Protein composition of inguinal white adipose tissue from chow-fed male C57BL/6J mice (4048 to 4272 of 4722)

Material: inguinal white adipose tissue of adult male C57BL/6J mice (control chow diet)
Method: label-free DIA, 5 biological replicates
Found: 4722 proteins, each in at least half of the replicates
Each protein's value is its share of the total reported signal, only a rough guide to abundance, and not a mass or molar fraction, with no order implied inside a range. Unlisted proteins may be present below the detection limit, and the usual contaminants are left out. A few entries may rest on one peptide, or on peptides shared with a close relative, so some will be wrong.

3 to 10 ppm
Abcf2, ATP-binding cassette sub-family F member 2
Abhd4, (Lyso)-N-acylphosphatidylethanolamine lipase
Aftph, Aftiphilin
Agxt, Alanine--glyoxylate aminotransferase
Akr1c18, Aldo-keto reductase family 1 member C18
Anapc5, Anaphase-promoting complex subunit 5
Ankrd13a, Ankyrin repeat domain-containing protein 13A
Apoc4, Apolipoprotein C-IV
Arfip2, Arfaptin-2
Arid1b, AT-rich interactive domain-containing protein 1B
Atg9a, Autophagy-related protein 9A
Atp6ap1, V-type proton ATPase subunit S1
Atrx, Transcriptional regulator ATRX
Aup1, Lipid droplet-regulating VLDL assembly factor AUP1
Bcar1, Breast cancer anti-estrogen resistance protein 1
Bcl2l1, Bcl-2-like protein 1
Bloc1s5, Biogenesis of lysosome-related organelles complex 1 subunit 5
Bod1l, Biorientation of chromosomes in cell division protein 1-like 1
Brcc3dc, Lys-63-specific deubiquitinase BRCC36-like
Camk2a, Calcium/calmodulin-dependent protein kinase type II subunit alpha
Ccdc69, Coiled-coil domain-containing protein 69
Chkb, Choline/ethanolamine kinase
Chm, Rab proteins geranylgeranyltransferase component A 1
Clec11a, C-type lectin domain family 11 member A
Cmtm6, CKLF-like MARVEL transmembrane domain-containing protein 6
Cnot11, CCR4-NOT transcription complex subunit 11
Cnot2, CCR4-NOT transcription complex subunit 2
Cnot7, CCR4-NOT transcription complex subunit 7
Cnot8, CCR4-NOT transcription complex subunit 8
Cnot9, CCR4-NOT transcription complex subunit 9
Cog3, Conserved oligomeric Golgi complex subunit 3
Col4a3, Collagen alpha-3(IV) chain
Col6a5, Collagen alpha-5(VI) chain
Cops8, COP9 signalosome complex subunit 8
Coq8b, Atypical kinase COQ8B, mitochondrial
Cpxm1, Probable carboxypeptidase X1
Ctu2, Cytoplasmic tRNA 2-thiolation protein 2
Cux1, Protein CASP
Cyb5r4, Cytochrome b5 reductase 4
Dhx30, ATP-dependent RNA helicase DHX30
Dnajc1, DnaJ homolog subfamily C member 1
Dnmt1, DNA (cytosine-5)-methyltransferase 1
Dock6, Dedicator of cytokinesis protein 6
Dop1b, Protein DOP1B
Dpp9, Dipeptidyl peptidase 9
Dpy19l1, Protein C-mannosyl-transferase DPY19L1
Dpysl5, Dihydropyrimidinase-related protein 5
Dtd1, D-aminoacyl-tRNA deacylase 1
Dtd2, D-aminoacyl-tRNA deacylase 2
Dynlt3, Dynein light chain Tctex-type 3
Ebf1, Transcription factor COE1
Ebna1bp2, Probable rRNA-processing protein EBP2
Elf1, ETS-related transcription factor Elf-1
Epb41l3, Band 4.1-like protein 3
Exog, Nuclease EXOG, mitochondrial
Fam20b, Glycosaminoglycan xylosylkinase
Farp1, FERM, ARHGEF and pleckstrin domain-containing protein 1
Fgfr1op2, FGFR1 oncogene partner 2 homolog
Fgl2, Fibroleukin
Fhit, Bis(5'-adenosyl)-triphosphatase
Fig4, Polyphosphoinositide phosphatase
Fv4, Retrovirus-related Env polyprotein from Fv-4 locus
Galc, Galactocerebrosidase
Gca, Grancalcin
Gimap5/Gimap3, GTPase IMAP family member 5
Gk, Glycerol kinase
Glmn, Glomulin
Gosr1, Golgi SNAP receptor complex member 1
Gsk3a, Glycogen synthase kinase-3 alpha
Gtf2e1, General transcription factor IIE subunit 1
Hax1, HCLS1-associated protein X-1
Hebp1, Heme-binding protein 1
Inip, SOSS complex subunit C
Inpp4a, Inositol polyphosphate-4-phosphatase type I A
Inppl1, Phosphatidylinositol 3,4,5-trisphosphate 5-phosphatase 2
Ints1, Integrator complex subunit 1
Ints3, Integrator complex subunit 3
Ints5, Integrator complex subunit 5
Ipo11, Importin-11
Itch, E3 ubiquitin-protein ligase Itchy
Itga2, Integrin alpha-2
Iws1, Protein IWS1 homolog
Kat7, Histone acetyltransferase KAT7
Kdm3b, Lysine-specific demethylase 3B
Kif1c, Kinesin-like protein KIF1C
Klhl41, Kelch-like protein 41
Krit1, Krev interaction trapped protein 1
Las1l, Ribosomal biogenesis protein LAS1L
Lgals9, Galectin-9
Lonp2, Lon protease homolog 2, peroxisomal
Luzp1, Leucine zipper protein 1
Ly9, T-lymphocyte surface antigen Ly-9
Map4k1, Mitogen-activated protein kinase kinase kinase kinase 1
Mau2, MAU2 chromatid cohesion factor homolog
Mfap5, Microfibrillar-associated protein 5
Mmaa, Methylmalonic aciduria type A homolog, mitochondrial
Mrpl17, Large ribosomal subunit protein bL17m
Mrpl22, Large ribosomal subunit protein uL22m
Mrpl58, Large ribosomal subunit protein mL62
Mrps15, Small ribosomal subunit protein uS15m
Mrps26, Small ribosomal subunit protein mS26
Mstn/Gdf11, Growth/differentiation factor 8
Mthfr, Methylenetetrahydrofolate reductase (NADPH)
Mtmr2, Phosphatidylinositol-3,5-bisphosphate 3-phosphatase MTMR2
Myo1e, Unconventional myosin-Ie
Naa20, N-alpha-acetyltransferase 20
Naa38, N-alpha-acetyltransferase 38, NatC auxiliary subunit
Nckipsd, NCK-interacting protein with SH3 domain
Negr1, Neuronal growth regulator 1
Nfatc1, Nuclear factor of activated T-cells, cytoplasmic 1
Nfatc2, Nuclear factor of activated T-cells, cytoplasmic 2
Ntm, Neurotrimin
Nudt22, Uridine diphosphate glucose pyrophosphatase NUDT22
Papola, Poly(A) polymerase alpha
Parg, Poly(ADP-ribose) glycohydrolase
Parp12, Protein mono-ADP-ribosyltransferase PARP12
Parp14, Protein mono-ADP-ribosyltransferase PARP14
Pgap1, GPI inositol-deacylase
Pid1, PTB-containing, cubilin and LRP1-interacting protein
Pitpnc1, Cytoplasmic phosphatidylinositol transfer protein 1
Pkd2, Polycystin-2
Pkn2, Serine/threonine-protein kinase N2
Pla2g7, Platelet-activating factor acetylhydrolase
Plekha2, Pleckstrin homology domain-containing family A member 2
Plekhf2, Pleckstrin homology domain-containing family F member 2
Plscr4, Phospholipid scramblase 4
Pnisr, Arginine/serine-rich protein PNISR
Ppm1h, Protein phosphatase 1H
Ppp1r10, Serine/threonine-protein phosphatase 1 regulatory subunit 10
Ppp4r3b, Serine/threonine-protein phosphatase 4 regulatory subunit 3B
Ppwd1, Peptidylprolyl isomerase domain and WD repeat-containing protein 1
Prpf3, U4/U6 small nuclear ribonucleoprotein Prp3
Ptcd3, Small ribosomal subunit protein mS39
Ptdss2, Phosphatidylserine synthase 2
Ptgr1, Prostaglandin reductase 1
Ptrhd1, Putative peptidyl-tRNA hydrolase PTRHD1
Pxk, PX domain-containing protein kinase-like protein
Rab29, Ras-related protein Rab-7L1
Rabl6, Rab-like protein 6
Ranbp9, Ran-binding protein 9
Rasgrp2, RAS guanyl-releasing protein 2
Rbbp5, Retinoblastoma-binding protein 5
Rbm15, RNA-binding protein 15
Rbx1, E3 ubiquitin-protein ligase RBX1
Rchy1, RING finger and CHY zinc finger domain-containing protein 1
Retnla, Resistin-like alpha
Rhag, Ammonium transporter Rh type A
Rnaseh2c, Ribonuclease H2 subunit C
Rnf40, E3 ubiquitin-protein ligase BRE1B
Robo4, Roundabout homolog 4
Rpf2, Ribosome production factor 2 homolog
Rpia, Ribose-5-phosphate isomerase
Rps5, Small ribosomal subunit protein uS7
S100a6, Protein S100-A6
Safb2, Scaffold attachment factor B2
Samd9l, Sterile alpha motif domain-containing protein 9-like
Sart1, U4/U6.U5 tri-snRNP-associated protein 1
Sash3, SAM and SH3 domain-containing protein 3
Sema4b, Semaphorin-4B
Serf1/Serf2, Small EDRK-rich factor 1
Sestd1, SEC14 domain and spectrin repeat-containing protein 1
Sfswap, Splicing factor, suppressor of white-apricot homolog
Sh3pxd2b, SH3 and PX domain-containing protein 2B
Slc25a19, Mitochondrial thiamine pyrophosphate carrier
Slc2a13, Proton myo-inositol cotransporter
Slc8a1, Sodium/calcium exchanger 1
Smad1/Smad5, Mothers against decapentaplegic homolog 1
Snapin, SNARE-associated protein Snapin
Snrnp27, U4/U6.U5 small nuclear ribonucleoprotein 27 kDa protein
Snrpd1, Small nuclear ribonucleoprotein Sm D1
Sptlc2, Serine palmitoyltransferase 2
Sra1, Steroid receptor RNA activator 1
Srpra, Signal recognition particle receptor subunit alpha
Stx16, Syntaxin-16
Surf6, Surfeit locus protein 6
Svep1, Sushi, von Willebrand factor type A, EGF and pentraxin domain-containing protein 1
Svil, Supervillin
Taok1, Serine/threonine-protein kinase TAO1
Tbc1d23, TBC1 domain family member 23
Tbxas1, Thromboxane-A synthase
Thnsl1, Threonine synthase-like 1
Tmed3, Transmembrane emp24 domain-containing protein 3
Tmem176b, Transmembrane protein 176B
Tmod1, Tropomodulin-1
Tmub1, Transmembrane and ubiquitin-like domain-containing protein 1
Tnrc6b, Trinucleotide repeat-containing gene 6B protein
Tns3, Tensin-3
Tp53bp1, TP53-binding protein 1
Tpcn1, Two pore calcium channel protein 1
Trim16, Tripartite motif-containing protein 16
Trim34a, E3 ubiquitin-protein ligase TRIM34A
Trmt1, tRNA (guanine(26)-N(2))-dimethyltransferase
Trmt10c, tRNA methyltransferase 10 homolog C
Trpv2, Transient receptor potential cation channel subfamily V member 2
Tsc2, Tuberin
Tubgcp2, Gamma-tubulin complex component 2
Tusc3, Dolichyl-diphosphooligosaccharide--protein glycosyltransferase subunit TUSC3
Txndc15, Thioredoxin domain-containing protein 15
Txndc9, Thioredoxin domain-containing protein 9
Txnl4a, Thioredoxin-like protein 4A
Ube3c, Ubiquitin-protein ligase E3C
Uqcc1, Ubiquinol-cytochrome c reductase complex assembly factor 1
Uri1, Unconventional prefoldin RPB5 interactor
Utp3, Something about silencing protein 10
Uvrag, UV radiation resistance-associated protein
Vldlr, Very low-density lipoprotein receptor
Vps13a, Intermembrane lipid transfer protein VPS13A
Vps33b, Vacuolar protein sorting-associated protein 33B
Vps52, Vacuolar protein sorting-associated protein 52 homolog
Vwa3a, von Willebrand factor A domain-containing protein 3A
Wapl, Wings apart-like protein homolog
Wdr41, WD repeat-containing protein 41
Wdr45, WD repeat domain phosphoinositide-interacting protein 4
Wdr6, tRNA (34-2'-O)-methyltransferase regulator WDR6
Wdr7, WD repeat-containing protein 7
Wdr73, Integrator complex assembly factor WDR73
Wdsub1, WD repeat, SAM and U-box domain-containing protein 1
Xiap, E3 ubiquitin-protein ligase XIAP
Xpnpep2, Xaa-Pro aminopeptidase 2
Yif1a, Protein YIF1A
Ykt6, Synaptobrevin homolog YKT6
Zbtb20, Zinc finger and BTB domain-containing protein 20
Znf143, Zinc finger protein 143
Znf512, Zinc finger protein 512
Znfx1, NFX1-type zinc finger-containing protein 1